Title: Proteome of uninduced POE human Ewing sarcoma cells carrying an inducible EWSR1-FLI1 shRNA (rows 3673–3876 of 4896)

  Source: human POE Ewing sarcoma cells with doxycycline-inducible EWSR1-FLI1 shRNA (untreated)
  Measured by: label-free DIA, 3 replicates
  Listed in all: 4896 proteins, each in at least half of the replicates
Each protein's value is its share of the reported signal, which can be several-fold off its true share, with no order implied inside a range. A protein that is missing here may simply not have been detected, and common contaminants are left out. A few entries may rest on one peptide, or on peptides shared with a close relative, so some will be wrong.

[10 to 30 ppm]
{"Gene name": "ACTL6B", "Description": "Actin-like protein 6B"}
{"Gene name": "AGPAT2", "Description": "1-acyl-sn-glycerol-3-phosphate acyltransferase beta"}
{"Gene name": "ALAD", "Description": "Delta-aminolevulinic acid dehydratase"}
{"Gene name": "AMPD3", "Description": "AMP deaminase 3"}
{"Gene name": "ARRB2", "Description": "Beta-arrestin-2"}
{"Gene name": "ATAD3B", "Description": "ATPase family AAA domain-containing protein 3B"}
{"Gene name": "B3GAT3", "Description": "Galactosylgalactosylxylosylprotein 3-beta-glucuronosyltransferase 3"}
{"Gene name": "BABAM2", "Description": "BRISC and BRCA1-A complex member 2"}
{"Gene name": "C11orf68", "Description": "UPF0696 protein C11orf68"}
{"Gene name": "C5orf22", "Description": "UPF0489 protein C5orf22"}
{"Gene name": "CCDC80", "Description": "Coiled-coil domain-containing protein 80"}
{"Gene name": "CCNB2", "Description": "G2/mitotic-specific cyclin-B2"}
{"Gene name": "CCNK", "Description": "Cyclin-K"}
{"Gene name": "CDK11B", "Description": "Cyclin-dependent kinase 11B"}
{"Gene name": "CETN2", "Description": "Centrin-2"}
{"Gene name": "CFAP20", "Description": "Cilia- and flagella-associated protein 20"}
{"Gene name": "CHMP1A", "Description": "Charged multivesicular body protein 1a"}
{"Gene name": "CLGN", "Description": "Calmegin"}
{"Gene name": "COMMD3", "Description": "COMM domain-containing protein 3"}
{"Gene name": "COMMD8", "Description": "COMM domain-containing protein 8"}
{"Gene name": "COTL1", "Description": "Coactosin-like protein"}
{"Gene name": "COX7A2L", "Description": "Cytochrome c oxidase subunit 7A2-like, mitochondrial"}
{"Gene name": "CSNK1E", "Description": "Casein kinase I isoform epsilon"}
{"Gene name": "CSRP2", "Description": "Cysteine and glycine-rich protein 2"}
{"Gene name": "CUX1", "Description": "Homeobox protein cut-like 1"}
{"Gene name": "CWC22", "Description": "Pre-mRNA-splicing factor CWC22 homolog"}
{"Gene name": "DAB2", "Description": "Disabled homolog 2"}
{"Gene name": "DBT", "Description": "Lipoamide acyltransferase component of branched-chain alpha-keto acid dehydrogenase complex, mitochondrial"}
{"Gene name": "DCAF8", "Description": "DDB1- and CUL4-associated factor 8"}
{"Gene name": "DDT", "Description": "D-dopachrome decarboxylase"}
{"Gene name": "DENND2A", "Description": "DENN domain-containing protein 2A"}
{"Gene name": "DHFR", "Description": "Dihydrofolate reductase"}
{"Gene name": "DPCD", "Description": "Protein DPCD"}
{"Gene name": "DYNLL2", "Description": "Dynein light chain 2, cytoplasmic"}
{"Gene name": "ELMO1", "Description": "Engulfment and cell motility protein 1"}
{"Gene name": "ELOVL1", "Description": "Very long chain fatty acid elongase 1"}
{"Gene name": "EPHB4", "Description": "Ephrin type-B receptor 4"}
{"Gene name": "ESRP2", "Description": "Epithelial splicing regulatory protein 2"}
{"Gene name": "EXOSC5", "Description": "Exosome complex component RRP46"}
{"Gene name": "FAM133B", "Description": "Protein FAM133B"}
{"Gene name": "FAM20B", "Description": "Glycosaminoglycan xylosylkinase"}
{"Gene name": "FAM76A", "Description": "Protein FAM76A"}
{"Gene name": "FAR1", "Description": "Fatty acyl-CoA reductase 1"}
{"Gene name": "FHL1", "Description": "Four and a half LIM domains protein 1"}
{"Gene name": "FRAS1", "Description": "Extracellular matrix organizing protein FRAS1"}
{"Gene name": "FSD1", "Description": "Fibronectin type III and SPRY domain-containing protein 1"}
{"Gene name": "G6PC3", "Description": "Glucose-6-phosphatase 3"}
{"Gene name": "GATD1", "Description": "Glutamine amidotransferase-like class 1 domain-containing protein 1"}
{"Gene name": "GGA1", "Description": "ADP-ribosylation factor-binding protein GGA1"}
{"Gene name": "GNA14", "Description": "Guanine nucleotide-binding protein subunit alpha-14"}
{"Gene name": "GPN1", "Description": "GPN-loop GTPase 1"}
{"Gene name": "H2AC21", "Description": "Histone H2A type 2-B"}
{"Gene name": "HDHD3", "Description": "Haloacid dehalogenase-like hydrolase domain-containing protein 3"}
{"Gene name": "HEATR6", "Description": "HEAT repeat-containing protein 6"}
{"Gene name": "HERC2", "Description": "E3 ubiquitin-protein ligase HERC2"}
{"Gene name": "HLTF", "Description": "Helicase-like transcription factor"}
{"Gene name": "HS2ST1", "Description": "Heparan sulfate 2-O-sulfotransferase 1"}
{"Gene name": "IFI16", "Description": "Gamma-interferon-inducible protein 16"}
{"Gene name": "IFT27", "Description": "Intraflagellar transport protein 27 homolog"}
{"Gene name": "INCENP", "Description": "Inner centromere protein"}
{"Gene name": "INTS4", "Description": "Integrator complex subunit 4"}
{"Gene name": "INTS9", "Description": "Integrator complex subunit 9"}
{"Gene name": "ISCA1", "Description": "Iron-sulfur cluster assembly 1 homolog, mitochondrial"}
{"Gene name": "JPH1", "Description": "Junctophilin-1"}
{"Gene name": "KCMF1", "Description": "E3 ubiquitin-protein ligase KCMF1"}
{"Gene name": "KDM4B", "Description": "Lysine-specific demethylase 4B"}
{"Gene name": "KIF13B", "Description": "Kinesin-like protein KIF13B"}
{"Gene name": "KIF15", "Description": "Kinesin-like protein KIF15"}
{"Gene name": "LAMA2", "Description": "Laminin subunit alpha-2"}
{"Gene name": "LARS2", "Description": "Leucine--tRNA ligase, mitochondrial"}
{"Gene name": "LENG8", "Description": "Leukocyte receptor cluster member 8"}
{"Gene name": "LLGL1", "Description": "Lethal(2) giant larvae protein homolog 1"}
{"Gene name": "LMF2", "Description": "Lipase maturation factor 2"}
{"Gene name": "LRWD1", "Description": "Leucine-rich repeat and WD repeat-containing protein 1"}
{"Gene name": "MACO1", "Description": "Macoilin"}
{"Gene name": "MACROD1", "Description": "ADP-ribose glycohydrolase MACROD1"}
{"Gene name": "MAD1L1", "Description": "Mitotic spindle assembly checkpoint protein MAD1"}
{"Gene name": "MAOA", "Description": "Amine oxidase [flavin-containing] A"}
{"Gene name": "MAP3K7", "Description": "Mitogen-activated protein kinase kinase kinase 7"}
{"Gene name": "MAPKAPK2", "Description": "MAP kinase-activated protein kinase 2"}
{"Gene name": "MCAT", "Description": "Malonyl-CoA-acyl carrier protein transacylase, mitochondrial"}
{"Gene name": "MCFD2", "Description": "Multiple coagulation factor deficiency protein 2"}
{"Gene name": "MCRS1", "Description": "Microspherule protein 1"}
{"Gene name": "MRPL54", "Description": "Large ribosomal subunit protein mL54"}
{"Gene name": "MTA3", "Description": "Metastasis-associated protein MTA3"}
{"Gene name": "MYO1A", "Description": "Unconventional myosin-Ia"}
{"Gene name": "NACA4P", "Description": "Putative nascent polypeptide-associated complex subunit alpha-like protein"}
{"Gene name": "NDUFA3", "Description": "NADH dehydrogenase [ubiquinone] 1 alpha subcomplex subunit 3"}
{"Gene name": "NDUFB7", "Description": "NADH dehydrogenase [ubiquinone] 1 beta subcomplex subunit 7"}
{"Gene name": "NFYA", "Description": "Nuclear transcription factor Y subunit alpha"}
{"Gene name": "NHERF2", "Description": "Na(+)/H(+) exchange regulatory cofactor NHE-RF2"}
{"Gene name": "NHSL3", "Description": "NHS-like protein 3"}
{"Gene name": "NOL7", "Description": "U3 small nucleolar RNA-associated protein NOL7"}
{"Gene name": "NQO2", "Description": "Ribosyldihydronicotinamide dehydrogenase [quinone]"}
{"Gene name": "NSD2", "Description": "Histone-lysine N-methyltransferase NSD2"}
{"Gene name": "NSD3", "Description": "Histone-lysine N-methyltransferase NSD3"}
{"Gene name": "ODR4", "Description": "Protein odr-4 homolog"}
{"Gene name": "ORC4", "Description": "Origin recognition complex subunit 4"}
{"Gene name": "OSBPL10", "Description": "Oxysterol-binding protein-related protein 10"}
{"Gene name": "PACSIN3", "Description": "Protein kinase C and casein kinase substrate in neurons protein 3"}
{"Gene name": "PAK4", "Description": "Serine/threonine-protein kinase PAK 4"}
{"Gene name": "PCLAF", "Description": "PCNA-associated factor"}
{"Gene name": "PCOLCE2", "Description": "Procollagen C-endopeptidase enhancer 2"}
{"Gene name": "PDE4DIP", "Description": "Myomegalin"}
{"Gene name": "PDLIM4", "Description": "PDZ and LIM domain protein 4"}
{"Gene name": "PEX11B", "Description": "Peroxisomal membrane protein 11B"}
{"Gene name": "PHAX", "Description": "Phosphorylated adapter RNA export protein"}
{"Gene name": "PHF2", "Description": "Lysine-specific demethylase PHF2"}
{"Gene name": "PLEKHA7", "Description": "Pleckstrin homology domain-containing family A member 7"}
{"Gene name": "PNPLA6", "Description": "Patatin-like phospholipase domain-containing protein 6"}
{"Gene name": "PPM1A", "Description": "Protein phosphatase 1A"}
{"Gene name": "PPOX", "Description": "Protoporphyrinogen oxidase"}
{"Gene name": "PPP2CB", "Description": "Serine/threonine-protein phosphatase 2A catalytic subunit beta isoform"}
{"Gene name": "PRAMEF12", "Description": "PRAME family member 12"}
{"Gene name": "PTPN14", "Description": "Tyrosine-protein phosphatase non-receptor type 14"}
{"Gene name": "PXN", "Description": "Paxillin"}
{"Gene name": "RAB3A", "Description": "Ras-related protein Rab-3A"}
{"Gene name": "RGS10", "Description": "Regulator of G-protein signaling 10"}
{"Gene name": "RGS3", "Description": "Regulator of G-protein signaling 3"}
{"Gene name": "RNF123", "Description": "E3 ubiquitin-protein ligase RNF123"}
{"Gene name": "ROMO1", "Description": "Reactive oxygen species modulator 1"}
{"Gene name": "RXRB", "Description": "Retinoic acid receptor RXR-beta"}
{"Gene name": "S100A13", "Description": "Protein S100-A13"}
{"Gene name": "SBNO1", "Description": "Protein strawberry notch homolog 1"}
{"Gene name": "SCO1", "Description": "Protein SCO1 homolog, mitochondrial"}
{"Gene name": "SIPA1L1", "Description": "Signal-induced proliferation-associated 1-like protein 1"}
{"Gene name": "SIRT1", "Description": "NAD-dependent protein deacetylase sirtuin-1"}
{"Gene name": "SLC25A12", "Description": "Electrogenic aspartate/glutamate antiporter SLC25A12, mitochondrial"}
{"Gene name": "SLC35F6", "Description": "Solute carrier family 35 member F6"}
{"Gene name": "SMG1", "Description": "Serine/threonine-protein kinase SMG1"}
{"Gene name": "SMG6", "Description": "Telomerase-binding protein EST1A"}
{"Gene name": "SPNS1", "Description": "Protein spinster homolog 1"}
{"Gene name": "SULT2B1", "Description": "Sulfotransferase 2B1"}
{"Gene name": "SUOX", "Description": "Sulfite oxidase, mitochondrial"}
{"Gene name": "SUZ12", "Description": "Polycomb protein SUZ12"}
{"Gene name": "TACC2", "Description": "Transforming acidic coiled-coil-containing protein 2"}
{"Gene name": "TAF1A", "Description": "TATA box-binding protein-associated factor RNA polymerase I subunit A"}
{"Gene name": "TBC1D10A", "Description": "TBC1 domain family member 10A"}
{"Gene name": "THBS1", "Description": "Thrombospondin-1"}
{"Gene name": "TLR3", "Description": "Toll-like receptor 3"}
{"Gene name": "TMED4", "Description": "Transmembrane emp24 domain-containing protein 4"}
{"Gene name": "TMEM106B", "Description": "Transmembrane protein 106B"}
{"Gene name": "TMEM167A", "Description": "Protein kish-A"}
{"Gene name": "TPM2", "Description": "Tropomyosin beta chain"}
{"Gene name": "TRAPPC8", "Description": "Trafficking protein particle complex subunit 8"}
{"Gene name": "TRIM2", "Description": "Tripartite motif-containing protein 2"}
{"Gene name": "TSC22D4", "Description": "TSC22 domain family protein 4"}
{"Gene name": "UCK2", "Description": "Uridine-cytidine kinase 2"}
{"Gene name": "UNK", "Description": "RING finger protein unkempt homolog"}
{"Gene name": "UQCC1", "Description": "Ubiquinol-cytochrome c reductase complex assembly factor 1"}
{"Gene name": "URM1", "Description": "Ubiquitin-related modifier 1"}
{"Gene name": "VKORC1L1", "Description": "Vitamin K epoxide reductase complex subunit 1-like protein 1"}
{"Gene name": "VPS37B", "Description": "Vacuolar protein sorting-associated protein 37B"}
{"Gene name": "WDR37", "Description": "WD repeat-containing protein 37"}
{"Gene name": "WIPF2", "Description": "WAS/WASL-interacting protein family member 2"}
{"Gene name": "WIPI2", "Description": "WD repeat domain phosphoinositide-interacting protein 2"}
{"Gene name": "YIPF4", "Description": "Protein YIPF4"}
{"Gene name": "YPEL5", "Description": "Protein yippee-like 5"}
{"Gene name": "ZC3H13", "Description": "Zinc finger CCCH domain-containing protein 13"}
{"Gene name": "ZFAND5", "Description": "AN1-type zinc finger protein 5"}
{"Gene name": "ZMYM4", "Description": "Zinc finger MYM-type protein 4"}

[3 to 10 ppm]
{"Symbol": "CAP2", "Protein": "Adenylyl cyclase-associated protein 2"}
{"Symbol": "CD320", "Protein": "CD320 antigen"}
{"Symbol": "CHD2", "Protein": "Chromodomain-helicase-DNA-binding protein 2"}
{"Symbol": "COMMD9", "Protein": "COMM domain-containing protein 9"}
{"Symbol": "CPQ", "Protein": "Carboxypeptidase Q"}
{"Symbol": "CTTNBP2NL", "Protein": "CTTNBP2 N-terminal-like protein"}
{"Symbol": "DCLK1", "Protein": "Serine/threonine-protein kinase DCLK1"}
{"Symbol": "DNAJC19", "Protein": "Mitochondrial import inner membrane translocase subunit TIM14"}
{"Symbol": "EED", "Protein": "Polycomb protein EED"}
{"Symbol": "EPS15", "Protein": "Epidermal growth factor receptor substrate 15"}
{"Symbol": "GPC4", "Protein": "Glypican-4"}
{"Symbol": "HDDC2", "Protein": "5'-deoxynucleotidase HDDC2"}
{"Symbol": "IRF2BPL", "Protein": "Probable E3 ubiquitin-protein ligase IRF2BPL"}
{"Symbol": "ITGB8", "Protein": "Integrin beta-8"}
{"Symbol": "KIRREL1", "Protein": "Kin of IRRE-like protein 1"}
{"Symbol": "KYAT1", "Protein": "Kynurenine--oxoglutarate transaminase 1"}
{"Symbol": "LRRC8A", "Protein": "Volume-regulated anion channel subunit LRRC8A"}
{"Symbol": "LSR", "Protein": "Lipolysis-stimulated lipoprotein receptor"}
{"Symbol": "MOB3A", "Protein": "MOB kinase activator 3A"}
{"Symbol": "MRPL35", "Protein": "Large ribosomal subunit protein bL35m"}
{"Symbol": "MT-ND4", "Protein": "NADH-ubiquinone oxidoreductase chain 4"}
{"Symbol": "MYL6B", "Protein": "Myosin light chain 6B"}
{"Symbol": "OPLAH", "Protein": "5-oxoprolinase"}
{"Symbol": "PALB2", "Protein": "Partner and localizer of BRCA2"}
{"Symbol": "PAPSS2", "Protein": "Bifunctional 3'-phosphoadenosine 5'-phosphosulfate synthase 2"}
{"Symbol": "PCCB", "Protein": "Propionyl-CoA carboxylase beta chain, mitochondrial"}
{"Symbol": "PKP2", "Protein": "Plakophilin-2"}
{"Symbol": "POLR3D", "Protein": "DNA-directed RNA polymerase III subunit RPC4"}
{"Symbol": "PUDP", "Protein": "Pseudouridine-5'-phosphatase"}
{"Symbol": "RABL3", "Protein": "Rab-like protein 3"}
{"Symbol": "RASAL2", "Protein": "Ras GTPase-activating protein nGAP"}
{"Symbol": "RNF214", "Protein": "RING finger protein 214"}
{"Symbol": "SDE2", "Protein": "Splicing regulator SDE2"}
{"Symbol": "SLC12A7", "Protein": "Solute carrier family 12 member 7"}
{"Symbol": "STX10", "Protein": "Syntaxin-10"}
{"Symbol": "SVIL", "Protein": "Supervillin"}
{"Symbol": "TMEM192", "Protein": "Transmembrane protein 192"}
{"Symbol": "TOMM7", "Protein": "Mitochondrial import receptor subunit TOM7 homolog"}
{"Symbol": "TSPAN13", "Protein": "Tetraspanin-13"}
{"Symbol": "TTI1", "Protein": "TELO2-interacting protein 1 homolog"}
{"Symbol": "TXNDC17", "Protein": "Thioredoxin domain-containing protein 17"}
{"Symbol": "TXNDC9", "Protein": "Thioredoxin domain-containing protein 9"}
{"Symbol": "WAC", "Protein": "WW domain-containing adapter protein with coiled-coil"}